At1g62730 (At1g62730), Arabidopsis thaliana

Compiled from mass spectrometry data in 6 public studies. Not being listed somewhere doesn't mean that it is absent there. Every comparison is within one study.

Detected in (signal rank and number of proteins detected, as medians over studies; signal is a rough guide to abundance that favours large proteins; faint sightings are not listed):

* seed: rank 3000 of 7800 (1 study)
* cultured cells: rank 3100 of 4700 (2 studies, 1800 to 4300)
* root: rank 4000 of 7800 (2 studies, 2900 to 5100)
* whole plant: rank 6800 of 10000 (1 study)